## Tppp2, Tubulin polymerization-promoting protein family member 2, Mus musculus

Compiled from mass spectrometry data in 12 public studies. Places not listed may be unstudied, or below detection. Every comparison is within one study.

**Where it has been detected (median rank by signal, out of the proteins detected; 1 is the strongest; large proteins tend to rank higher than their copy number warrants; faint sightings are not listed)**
- sperm — #200 of 4200 (3 studies, 150 to 490)
- testis — #1100 of 4400 (6 studies, 700 to 1200)
- round spermatids — #2700 of 5200 (1 study)

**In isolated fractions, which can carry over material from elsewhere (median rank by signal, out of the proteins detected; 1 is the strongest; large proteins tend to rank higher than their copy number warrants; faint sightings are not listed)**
- striatum, synaptosomes — #890 of 7800 (1 study)

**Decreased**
- testis of 11-month-old male mice | human aromatase overexpression (AROM+) vs wild type | 4.1× (n=3)
- testis of six-week-old male C57 mice | NHWD870 (4 mg/kg, 3 weeks) vs untreated | 2× (n=3)